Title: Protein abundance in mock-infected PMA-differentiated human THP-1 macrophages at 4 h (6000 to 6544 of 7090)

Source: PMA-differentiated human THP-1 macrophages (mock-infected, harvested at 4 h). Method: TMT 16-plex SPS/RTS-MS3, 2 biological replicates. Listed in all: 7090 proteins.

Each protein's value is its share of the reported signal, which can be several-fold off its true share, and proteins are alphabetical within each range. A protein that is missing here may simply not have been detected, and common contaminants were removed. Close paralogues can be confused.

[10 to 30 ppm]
gene	protein
ACE	Angiotensin-converting enzyme
ACSS3	Acyl-CoA synthetase short-chain family member 3, mitochondrial
ACTR1B	Beta-centractin
ACTR3B	Actin-related protein 3B
ACYP1	Acylphosphatase-1
ADAMTS4	A disintegrin and metalloproteinase with thrombospondin motifs 4
ADAP1	Arf-GAP with dual PH domain-containing protein 1
ADCY9	Adenylate cyclase type 9
ADGRL3	Adhesion G protein-coupled receptor L3
ADSS1	Adenylosuccinate synthetase isozyme 1
AGPAT1	1-acyl-sn-glycerol-3-phosphate acyltransferase alpha
AGPAT2	1-acyl-sn-glycerol-3-phosphate acyltransferase beta
AGT	Angiotensinogen
AIRIM	AFG2-interacting ribosome maturation factor
AKIP1	A-kinase-interacting protein 1
ALG9	Alpha-1,2-mannosyltransferase ALG9
AMACR	Alpha-methylacyl-CoA racemase
ANAPC11	Anaphase-promoting complex subunit 11
ANKRD11	Ankyrin repeat domain-containing protein 11
ANKRD16	Ankyrin repeat domain-containing protein 16
AP3M2	AP-3 complex subunit mu-2
AP4M1	AP-4 complex subunit mu-1
AP5M1	AP-5 complex subunit mu-1
APPL2	DCC-interacting protein 13-beta
ARHGAP22	Rho GTPase-activating protein 22
ARHGEF10	Rho guanine nucleotide exchange factor 10
ARID4A	AT-rich interactive domain-containing protein 4A
ARL6	ADP-ribosylation factor-like protein 6
ASH1L	Histone-lysine N-methyltransferase ASH1L
ASPHD1	Aspartate beta-hydroxylase domain-containing protein 1
ATG4C	Cysteine protease ATG4C
ATP10D	Phospholipid-transporting ATPase VD
ATP12A	Potassium-transporting ATPase alpha chain 2
ATP6V0D2	V-type proton ATPase subunit d 2
ATPAF2	ATP synthase mitochondrial F1 complex assembly factor 2
ATRN	Attractin
B3GALNT2	UDP-GalNAc:beta-1,3-N-acetylgalactosaminyltransferase 2
B4GALT3	Beta-1,4-galactosyltransferase 3
BAG4	BAG family molecular chaperone regulator 4
BDH2	Dehydrogenase/reductase SDR family member 6
BLOC1S2	Biogenesis of lysosome-related organelles complex 1 subunit 2
BLOC1S4	Biogenesis of lysosome-related organelles complex 1 subunit 4
BMI1	Polycomb complex protein BMI-1
BOLA1	BolA-like protein 1
BORCS6	BLOC-1-related complex subunit 6
BORCS8	BLOC-1-related complex subunit 8
BRPF3	Bromodomain and PHD finger-containing protein 3
BST2	Bone marrow stromal antigen 2
BTBD10	BTB/POZ domain-containing protein 10
BTBD9	BTB/POZ domain-containing protein 9
C19orf47	Uncharacterized protein C19orf47
C2orf69	Mitochondrial protein C2orf69
C6orf120	UPF0669 protein C6orf120
C8orf76	Uncharacterized protein C8orf76
CAMK2G	Calcium/calmodulin-dependent protein kinase type II subunit gamma
CASP2	Caspase-2
CBLL1	E3 ubiquitin-protein ligase Hakai
CCDC127	Coiled-coil domain-containing protein 127
CCDC61	Centrosomal protein CCDC61
CCDC82	Coiled-coil domain-containing protein 82
CCNL1	Cyclin-L1
CCNT2	Cyclin-T2
CD180	CD180 antigen
CD46	Membrane cofactor protein
CD74	HLA class II histocompatibility antigen gamma chain
CD99	CD99 antigen
CDAN1	Codanin-1
CDK9	Cyclin-dependent kinase 9
CEBPG	CCAAT/enhancer-binding protein gamma
CENPI	Centromere protein I
CEP57	Centrosomal protein of 57 kDa
CEP78	Centrosomal protein of 78 kDa
CES3	Carboxylesterase 3
CETN3	Centrin-3
CFD	Complement factor D
CHAC2	Glutathione-specific gamma-glutamylcyclotransferase 2
CHAF1A	Chromatin assembly factor 1 subunit A
CHCHD1	Small ribosomal subunit protein mS37
CHD6	Chromodomain-helicase-DNA-binding protein 6
CHRAC1	Chromatin accessibility complex protein 1
CHST11	Carbohydrate sulfotransferase 11
CHST12	Carbohydrate sulfotransferase 12
CHST14	Carbohydrate sulfotransferase 14
CIAO2A	Cytosolic iron-sulfur assembly component 2A
CINP	Cyclin-dependent kinase 2-interacting protein
CIR1	Corepressor interacting with RBPJ 1
CIT	Citron Rho-interacting kinase
CLASRP	CLK4-associating serine/arginine rich protein
CLEC5A	C-type lectin domain family 5 member A
CLK2	Dual specificity protein kinase CLK2
CMIP	C-Maf-inducing protein
CMTM3	CKLF-like MARVEL transmembrane domain-containing protein 3
CNOT8	CCR4-NOT transcription complex subunit 8
COA1	Cytochrome c oxidase assembly factor 1 homolog
COG8	Conserved oligomeric Golgi complex subunit 8
COL23A1	Collagen alpha-1(XXIII) chain
COL3A1	Collagen alpha-1(III) chain
COMMD3	COMM domain-containing protein 3
COMMD6	COMM domain-containing protein 6
COPS9	COP9 signalosome complex subunit 9
COQ8B	Atypical kinase COQ8B, mitochondrial
CPE	Carboxypeptidase E
CPTP	Ceramide-1-phosphate transfer protein
CRBN	Protein cereblon
CRTC1	CREB-regulated transcription coactivator 1
CSPG4	Chondroitin sulfate proteoglycan 4
CTNNAL1	Alpha-catulin
CTSH	Pro-cathepsin H
CTSO	Cathepsin O
CUTC	Copper homeostasis protein cutC homolog
CWC25	Pre-mRNA-splicing factor CWC25 homolog
CWF19L2	CWF19-like protein 2
CXXC1	CXXC-type zinc finger protein 1
CYP19A1	Aromatase
DALRD3	DALR anticodon-binding domain-containing protein 3
DCAF11	DDB1- and CUL4-associated factor 11
DDA1	DET1- and DDB1-associated protein 1
DDAH2	Putative hydrolase DDAH2
DDHD1	Phospholipase DDHD1
DDX4	Probable ATP-dependent RNA helicase DDX4
DENND1B	DENN domain-containing protein 1B
DGKE	Diacylglycerol kinase epsilon
DHRS4L1	Putative dehydrogenase/reductase SDR family member 4-like 1
DHX58	ATP-dependent RNA helicase DHX58
DLG5	Disks large homolog 5
DMAC2	Distal membrane-arm assembly complex protein 2
DNAJB9	DnaJ homolog subfamily B member 9
DNAJC17	DnaJ homolog subfamily C member 17
DNAJC25	DnaJ homolog subfamily C member 25
DNAJC5	DnaJ homolog subfamily C member 5
DNASE2	Deoxyribonuclease-2-alpha
DPAGT1	UDP-N-acetylglucosamine--dolichyl-phosphate N-acetylglucosaminephosphotransferase
DPF3	Zinc finger protein DPF3
DPY19L3	Protein C-mannosyl-transferase DPY19L3
DTNBP1	Dysbindin
DUSP14	Dual specificity protein phosphatase 14
DUSP4	Dual specificity protein phosphatase 4
DVL1	Segment polarity protein dishevelled homolog DVL-1
EAF1	ELL-associated factor 1
ECE1	Endothelin-converting enzyme 1
ECHDC2	Enoyl-CoA hydratase domain-containing protein 2, mitochondrial
EEF1AKMT1	EEF1A lysine methyltransferase 1
ELP4	Elongator complex protein 4
EMC10	ER membrane protein complex subunit 10
EMC8	ER membrane protein complex subunit 8
EME1	Structure-specific endonuclease subunit EME1
ENAH	Protein enabled homolog
ENC1	Ectoderm-neural cortex protein 1
ENTPD5	Nucleoside diphosphate phosphatase ENTPD5
EVI2A	Protein EVI2A
EXD2	Exonuclease 3'-5' domain-containing protein 2
EXTL3	Exostosin-like 3
FAM120C	Constitutive coactivator of PPAR-gamma-like protein 2
FAM169A	Soluble lamin-associated protein of 75 kDa
FAM185A	Protein FAM185A
FAM204A	Protein FAM204A
FAM20C	Extracellular serine/threonine protein kinase FAM20C
FAM83G	Protein FAM83G
FAM98C	Protein FAM98C
FBP2	Fructose-1,6-bisphosphatase isozyme 2
FBRS	Probable fibrosin-1
FBXL19	F-box/LRR-repeat protein 19
FBXL6	F-box/LRR-repeat protein 6
FCF1	rRNA-processing protein FCF1 homolog
FDX2	Ferredoxin-2, mitochondrial
FEM1B	Protein fem-1 homolog B
FER	Tyrosine-protein kinase Fer
FERMT1	Fermitin family homolog 1
FGFRL1	Fibroblast growth factor receptor-like 1
FILIP1L	Filamin A-interacting protein 1-like
FKBP14	Peptidyl-prolyl cis-trans isomerase FKBP14
FLCN	Folliculin
FOXK2	Forkhead box protein K2
FOXO3	Forkhead box protein O3
FSD1L	FSD1-like protein
FUOM	Fucose mutarotase
GAB2	GRB2-associated-binding protein 2
GALC	Galactocerebrosidase
GAREM1	GRB2-associated and regulator of MAPK protein 1
GDPD1	Lysophospholipase D GDPD1
GEM	GTP-binding protein GEM
GIGYF1	GRB10-interacting GYF protein 1
GNG7	Guanine nucleotide-binding protein G(I)/G(S)/G(O) subunit gamma-7
GPBP1	Vasculin
GPS2	G protein pathway suppressor 2
GPSM2	G-protein-signaling modulator 2
GRAMD1A	Protein Aster-A
GRAMD2B	GRAM domain-containing protein 2B
GTF3C6	General transcription factor 3C polypeptide 6
GZF1	GDNF-inducible zinc finger protein 1
HBEGF	Proheparin-binding EGF-like growth factor
HCCS	Holocytochrome c-type synthase
HDHD3	Haloacid dehalogenase-like hydrolase domain-containing protein 3
HEG1	Protein HEG homolog 1
HGFAC	Hepatocyte growth factor activator serine protease
HLX	H2.0-like homeobox protein
HMG20B	SWI/SNF-related matrix-associated actin-dependent regulator of chromatin subfamily E member 1-related
HPS1	BLOC-3 complex member HPS1
HPSE	Heparanase
HSD3B7	3 beta-hydroxysteroid dehydrogenase type 7
HSPB7	Heat shock protein beta-7
HSPG2	Basement membrane-specific heparan sulfate proteoglycan core protein
IBA57	Iron-sulfur cluster assembly factor IBA57, mitochondrial
IDNK	Probable gluconokinase
IER3IP1	Immediate early response 3-interacting protein 1
IFRD1	Interferon-related developmental regulator 1
IGFLR1	IGF-like family receptor 1
IL6R	Interleukin-6 receptor subunit alpha
ILRUN	Protein ILRUN
INO80	Chromatin-remodeling ATPase INO80
INPP5F	Phosphatidylinositide phosphatase SAC2
INTS5	Integrator complex subunit 5
IPO13	Importin-13
IQCB1	IQ calmodulin-binding motif-containing protein 1
ISOC2	Isochorismatase domain-containing protein 2
ITSN1	Intersectin-1
JAK3	Tyrosine-protein kinase JAK3
KANSL1	KAT8 regulatory NSL complex subunit 1
KCTD21	BTB/POZ domain-containing protein KCTD21
KICS2	KICSTOR subunit 2
KIF11	Kinesin-like protein KIF11
KIF16B	Kinesin-like protein KIF16B
KIF2C	Kinesin-like protein KIF2C
KIF4A	Chromosome-associated kinesin KIF4A
KIFAP3	Kinesin-associated protein 3
KLF3	Krueppel-like factor 3
KLHL36	Kelch-like protein 36
KLHL42	Kelch-like protein 42
KRIT1	Krev interaction trapped protein 1
KSR1	Kinase suppressor of Ras 1
L3MBTL2	Lethal(3)malignant brain tumor-like protein 2
LDAH	Lipid droplet-associated hydrolase
LDHD	Probable D-lactate dehydrogenase, mitochondrial
LDLR	Low-density lipoprotein receptor
LETM2	LETM1 domain-containing protein LETM2, mitochondrial
LIN9	Protein lin-9 homolog
LPCAT4	Lysophospholipid acyltransferase LPCAT4
LPIN1	Phosphatidate phosphatase LPIN1
LRP10	Low-density lipoprotein receptor-related protein 10
LRP2	Low-density lipoprotein receptor-related protein 2
LRR1	Leucine-rich repeat protein 1
LRRC25	Leucine-rich repeat-containing protein 25
LRRK1	Leucine-rich repeat serine/threonine-protein kinase 1
LSM5	U6 snRNA-associated Sm-like protein LSm5
LYZ	Lysozyme C
MAFK	Transcription factor MafK
MAK16	Protein MAK16 homolog
MAN1A2	Mannosyl-oligosaccharide 1,2-alpha-mannosidase IB
MAP3K11	Mitogen-activated protein kinase kinase kinase 11
MAP3K2	Mitogen-activated protein kinase kinase kinase 2
MAPKBP1	Mitogen-activated protein kinase-binding protein 1
MBIP	MAP3K12-binding inhibitory protein 1
MCEMP1	Mast cell-expressed membrane protein 1
MCRS1	Microspherule protein 1
MED18	Mediator of RNA polymerase II transcription subunit 18
MED20	Mediator of RNA polymerase II transcription subunit 20
MED21	Mediator of RNA polymerase II transcription subunit 21
MED31	Mediator of RNA polymerase II transcription subunit 31
MED7	Mediator of RNA polymerase II transcription subunit 7
MEF2C	Myocyte-specific enhancer factor 2C
METTL18	Histidine protein methyltransferase 1 homolog
MFAP1	Microfibrillar-associated protein 1
MFHAS1	Malignant fibrous histiocytoma-amplified sequence 1
MGME1	Mitochondrial genome maintenance exonuclease 1
MGST3	Glutathione S-transferase 3, mitochondrial
MIB2	E3 ubiquitin-protein ligase MIB2
MLLT1	Protein ENL
MMADHC	Cobalamin trafficking protein CblD
MRPL34	Large ribosomal subunit protein bL34m
MRPL53	Large ribosomal subunit protein mL53
MRPS11	Small ribosomal subunit protein uS11m
MRPS12	Small ribosomal subunit protein uS12m
MRTFA	Myocardin-related transcription factor A
MSL3	MSL complex subunit 3
MSRB2	Methionine-R-sulfoxide reductase B2, mitochondrial
MT-ATP8	ATP synthase F(0) complex subunit 8
MTCL1	Microtubule cross-linking factor 1
MTERF1	Transcription termination factor 1, mitochondrial
MTFR1	Mitochondrial fission regulator 1
MTHFS	5-formyltetrahydrofolate cyclo-ligase
MYL9	Myosin regulatory light polypeptide 9
MYO19	Unconventional myosin-XIX
NAA38	N-alpha-acetyltransferase 38, NatC auxiliary subunit
NAA80	N-alpha-acetyltransferase 80
NAAA	N-acylethanolamine-hydrolyzing acid amidase
NABP2	SOSS complex subunit B1
NAGLU	Alpha-N-acetylglucosaminidase
NDUFAB1	Acyl carrier protein, mitochondrial
NDUFB8	NADH dehydrogenase [ubiquinone] 1 beta subcomplex subunit 8, mitochondrial
NDUFC2	NADH dehydrogenase [ubiquinone] 1 subunit C2
NDUFS4	NADH dehydrogenase [ubiquinone] iron-sulfur protein 4, mitochondrial
NEDD1	Protein NEDD1
NGRN	Neugrin
NHSL1	NHS-like protein 1
NLRC5	Protein NLRC5
NME6	Nucleoside diphosphate kinase 6
NMNAT1	Nicotinamide/nicotinic acid mononucleotide adenylyltransferase 1
NPEPL1	Probable aminopeptidase NPEPL1
NPHP3	Nephrocystin-3
NPM3	Nucleoplasmin-3
NPR1	Atrial natriuretic peptide receptor 1
NPRL3	GATOR1 complex protein NPRL3
NR2C2AP	Nuclear receptor 2C2-associated protein
NSMCE4A	Non-structural maintenance of chromosomes element 4 homolog A
NUDT4	Diphosphoinositol polyphosphate phosphohydrolase 2
NXN	Nucleoredoxin
NXT1	NTF2-related export protein 1
NYNRIN	Protein NYNRIN
OGFOD3	2-oxoglutarate and iron-dependent oxygenase domain-containing protein 3
OPHN1	Oligophrenin-1
OSBPL5	Oxysterol-binding protein-related protein 5
OXLD1	Oxidoreductase-like domain-containing protein 1
PAAF1	Proteasomal ATPase-associated factor 1
PACC1	Proton-activated chloride channel
PAGR1	PAXIP1-associated glutamate-rich protein 1
PALM	Paralemmin-1
PALS1	Protein PALS1
PANK3	Pantothenate kinase 3
PARD6B	Partitioning defective 6 homolog beta
PARG	Poly(ADP-ribose) glycohydrolase
PBLD	Phenazine biosynthesis-like domain-containing protein
PDCD2L	Programmed cell death protein 2-like
PDE4A	3',5'-cyclic-AMP phosphodiesterase 4A
PDE6D	Retinal rod rhodopsin-sensitive cGMP 3',5'-cyclic phosphodiesterase subunit delta
PEF1	Peflin
PEX5L	PEX5-related protein
PGS1	CDP-diacylglycerol--glycerol-3-phosphate 3-phosphatidyltransferase, mitochondrial
PHF11	PHD finger protein 11
PHKA1	Phosphorylase b kinase regulatory subunit alpha, skeletal muscle isoform
PHKA2	Phosphorylase b kinase regulatory subunit alpha, liver isoform
PHKG2	Phosphorylase b kinase gamma catalytic chain, liver/testis isoform
PHLDA3	Pleckstrin homology-like domain family A member 3
PIGK	GPI-anchor transamidase
PIGQ	Phosphatidylinositol N-acetylglucosaminyltransferase subunit Q
PIP5K1A	Phosphatidylinositol 4-phosphate 5-kinase type-1 alpha
PKIB	cAMP-dependent protein kinase inhibitor beta
PLA2G4C	Cytosolic phospholipase A2 gamma
PLD1	Phospholipase D1
PLD4	5'-3' exonuclease PLD4
PLEKHG2	Pleckstrin homology domain-containing family G member 2
PLEKHJ1	Pleckstrin homology domain-containing family J member 1
PLXNC1	Plexin-C1
PMM1	Phosphomannomutase 1
PMS2	Mismatch repair endonuclease PMS2
POLE4	DNA polymerase epsilon subunit 4
POLR3E	DNA-directed RNA polymerase III subunit RPC5
POP7	Ribonuclease P protein subunit p20
POT1	Protection of telomeres protein 1
PPM1L	Protein phosphatase 1L
PPP1R14B	Protein phosphatase 1 regulatory subunit 14B
PRAM1	PML-RARA-regulated adapter molecule 1
PRG4	Proteoglycan 4
PRIM2	DNA primase large subunit
PRKD3	Serine/threonine-protein kinase D3
PROSER1	Proline and serine-rich protein 1
PRR14	Proline-rich protein 14
PRTN3	Myeloblastin
PSEN2	Presenilin-2
PTGR2	Prostaglandin reductase 2
PTP4A2	Protein tyrosine phosphatase type IVA 2
PTPRA	Receptor-type tyrosine-protein phosphatase alpha
PWWP2A	PWWP domain-containing protein 2A
PXMP2	Peroxisomal membrane protein 2
QPCTL	Glutaminyl-peptide cyclotransferase-like protein
RAB11FIP4	Rab11 family-interacting protein 4
RAB33A	Ras-related protein Rab-33A
RAB9A	Ras-related protein Rab-9A
RAD9A	Cell cycle checkpoint control protein RAD9A
RAMAC	RNA guanine-N7 methyltransferase activating subunit
RANBP10	Ran-binding protein 10
RAPGEF2	Rap guanine nucleotide exchange factor 2
RASSF4	Ras association domain-containing protein 4
RBM18	Probable RNA-binding protein 18
RBM42	RNA-binding protein 42
RBMS1	RNA-binding motif, single-stranded-interacting protein 1
RBMXL1	RNA binding motif protein, X-linked-like-1
RCBTB1	RCC1 and BTB domain-containing protein 1
RCC1L	RCC1-like G exchanging factor-like protein
RECQL5	ATP-dependent DNA helicase Q5
REST	RE1-silencing transcription factor
RETSAT	All-trans-retinol 13,14-reductase
REXO1	RNA exonuclease 1 homolog
RFT1	Man(5)GlcNAc(2)-PP-dolichol translocation protein RFT1
RFX7	DNA-binding protein RFX7
RGS3	Regulator of G-protein signaling 3
RIC8B	Chaperone Ric-8B
RILPL2	RILP-like protein 2
RNF111	E3 ubiquitin-protein ligase Arkadia
RNF13	E3 ubiquitin-protein ligase RNF13
ROGDI	Protein rogdi homolog
RPP25	Ribonuclease P protein subunit p25
RPS19BP1	Active regulator of SIRT1
RPS6KA4	Ribosomal protein S6 kinase alpha-4
RPS6KA5	Ribosomal protein S6 kinase alpha-5
RPS6KB2	Ribosomal protein S6 kinase beta-2
RRAS2	Ras-related protein R-Ras2
RTL8C	Retrotransposon Gag-like protein 8C
RUSC1	AP-4 complex accessory subunit RUSC1
RWDD2B	RWD domain-containing protein 2B
RXRA	Retinoic acid receptor RXR-alpha
S100A16	Protein S100-A16
SAMD1	Sterile alpha motif domain-containing protein 1
SC5D	Lathosterol oxidase
SCOC	Short coiled-coil protein
SENP2	Sentrin-specific protease 2
SENP5	Sentrin-specific protease 5
SEPTIN10	Septin-10
SEZ6L2	Seizure 6-like protein 2
SFT2D3	Vesicle transport protein SFT2C
SFXN5	Sideroflexin-5
SH2B1	SH2B adapter protein 1
SHARPIN	Sharpin
SHPRH	E3 ubiquitin-protein ligase SHPRH
SHROOM1	Protein Shroom1
SIGLEC9	Sialic acid-binding Ig-like lectin 9
SINHCAF	SIN3-HDAC complex-associated factor
SIRT5	NAD-dependent protein deacylase sirtuin-5, mitochondrial
SLC12A9	Solute carrier family 12 member 9
SLC15A4	Solute carrier family 15 member 4
SLC25A32	Solute carrier family 25 member 32
SLC25A40	Mitochondrial glutathione transporter SLC25A40
SLC27A2	Long-chain fatty acid transport protein 2
SLC29A3	Equilibrative nucleoside transporter 3
SLC38A2	Sodium-coupled neutral amino acid symporter 2
SLC39A11	Zinc transporter ZIP11
SLC4A2	Anion exchange protein 2
SLITRK4	SLIT and NTRK-like protein 4
SNAPC1	snRNA-activating protein complex subunit 1
SNRPF	Small nuclear ribonucleoprotein F
SNRPG	Small nuclear ribonucleoprotein G
SPA17	Sperm surface protein Sp17
SPATS2	Spermatogenesis-associated serine-rich protein 2
SPHK2	Sphingosine kinase 2
SPIN1	Spindlin-1
SPTY2D1	Protein SPT2 homolog
SRSF10	Serine/arginine-rich splicing factor 10
SRSF8	Serine/arginine-rich splicing factor 8
SRXN1	Sulfiredoxin-1
SS18	Protein SSXT
STARD13	StAR-related lipid transfer protein 13
STAT2	Signal transducer and activator of transcription 2
STK11	Serine/threonine-protein kinase STK11
STK16	Serine/threonine-protein kinase 16
STK32C	Serine/threonine-protein kinase 32C
STRADA	STE20-related kinase adapter protein alpha
STRIP2	Striatin-interacting protein 2
STYX	Serine/threonine/tyrosine-interacting protein
SUMO1	Small ubiquitin-related modifier 1
TACC3	Transforming acidic coiled-coil-containing protein 3
TADA1	Transcriptional adapter 1
TADA2B	Transcriptional adapter 2-beta
TAF1	Transcription initiation factor TFIID subunit 1
TAF13	Transcription initiation factor TFIID subunit 13
TARBP2	RISC-loading complex subunit TARBP2
TASP1	Threonine aspartase 1
TBC1D10A	TBC1 domain family member 10A
TBC1D22B	TBC1 domain family member 22B
TBC1D25	TBC1 domain family member 25
TBKBP1	TANK-binding kinase 1-binding protein 1
TCEAL1	Transcription elongation factor A protein-like 1
TEC	Tyrosine-protein kinase Tec
TEPSIN	AP-4 complex accessory subunit Tepsin
TERF1	Telomeric repeat-binding factor 1
TFDP1	Transcription factor Dp-1
THNSL1	Threonine synthase-like 1
TIMM10B	Mitochondrial import inner membrane translocase subunit Tim10 B
TIMM23B	Mitochondrial import inner membrane translocase subunit Tim23B
TIMM8B	Mitochondrial import inner membrane translocase subunit Tim8 B
TK1	Thymidine kinase, cytosolic
TLK1	Serine/threonine-protein kinase tousled-like 1
TMEM109	Voltage-gated monoatomic cation channel TMEM109
TMEM260	Protein O-mannosyl-transferase TMEM260
TMEM33	Transmembrane protein 33
TMEM97	Sigma intracellular receptor 2
TMLHE	Trimethyllysine dioxygenase, mitochondrial
TMOD2	Tropomodulin-2
TNK2	Activated CDC42 kinase 1
TNRC18	Trinucleotide repeat-containing gene 18 protein
TOB2	Protein Tob2
TOM1L2	TOM1-like protein 2
TOMM7	Mitochondrial import receptor subunit TOM7 homolog
TOP3A	DNA topoisomerase 3-alpha
TOPORS	E3 ubiquitin-protein ligase Topors
TP53I3	Quinone oxidoreductase PIG3
TPGS1	Tubulin polyglutamylase complex subunit 1
TPST1	Protein-tyrosine sulfotransferase 1
TRAFD1	TRAF-type zinc finger domain-containing protein 1
TRAM1	Translocating chain-associated membrane protein 1
TRAPPC2	Trafficking protein particle complex subunit 2
TREX1	Three-prime repair exonuclease 1
TRIM11	E3 ubiquitin-protein ligase TRIM11
TRIM44	Tripartite motif-containing protein 44
TRIM47	E3 ubiquitin-protein ligase TRIM47
TRIM8	E3 ubiquitin-protein ligase TRIM8
TRPC4AP	Short transient receptor potential channel 4-associated protein
TRPM4	Transient receptor potential cation channel subfamily M member 4
TST	Thiosulfate sulfurtransferase
TTC3	E3 ubiquitin-protein ligase TTC3
TTK	Dual specificity protein kinase TTK
TUBA1C	Tubulin alpha-1C chain
TUBG1	Tubulin gamma-1 chain
TWNK	Twinkle mtDNA helicase
TYW3	tRNA wybutosine-synthesizing protein 3 homolog
UBE2B	Ubiquitin-conjugating enzyme E2 B
UBE2D3	Ubiquitin-conjugating enzyme E2 D3
UBE2F	NEDD8-conjugating enzyme UBE2F
UBN2	Ubinuclein-2
UBTD1	Ubiquitin domain-containing protein 1
UIMC1	BRCA1-A complex subunit RAP80
UNC13C	Protein unc-13 homolog C
UNC93B1	Protein unc-93 homolog B1
USP12	Ubiquitin carboxyl-terminal hydrolase 12
USP28	Ubiquitin carboxyl-terminal hydrolase 28
USP42	Ubiquitin carboxyl-terminal hydrolase 42
UTY	Histone demethylase UTY
VMP1	Vacuole membrane protein 1
VPS54	Vacuolar protein sorting-associated protein 54
VTI1A	Vesicle transport through interaction with t-SNAREs homolog 1A
WASF3	Actin-binding protein WASF3
WBP4	WW domain-binding protein 4
WDR20	WD repeat-containing protein 20
WDR24	GATOR2 complex protein WDR24
WDR45	WD repeat domain phosphoinositide-interacting protein 4
WLS	Protein wntless homolog
WWP1	NEDD4-like E3 ubiquitin-protein ligase WWP1
XAGE1A	X antigen family member 1
XYLT1	Xylosyltransferase 1
YAP1	Transcriptional coactivator YAP1
YDJC	Carbohydrate deacetylase
YJU2	Splicing factor YJU2
YJU2B	Probable splicing factor YJU2B
YOD1	Ubiquitin thioesterase OTU1
ZBED6	Zinc finger BED domain-containing protein 6
ZC3H12C	Probable ribonuclease ZC3H12C
ZCRB1	Zinc finger CCHC-type and RNA-binding motif-containing protein 1
ZFAND2B	AN1-type zinc finger protein 2B
ZFYVE19	Abscission/NoCut checkpoint regulator
ZHX1	Zinc fingers and homeoboxes protein 1
ZHX2	Zinc fingers and homeoboxes protein 2
ZHX3	Zinc fingers and homeoboxes protein 3
ZKSCAN1	Zinc finger protein with KRAB and SCAN domains 1
ZNF654	Zinc finger protein 654
ZNF830	Zinc finger protein 830
ZRSR2	U2 small nuclear ribonucleoprotein auxiliary factor 35 kDa subunit-related protein 2
ZSWIM8	Zinc finger SWIM domain-containing protein 8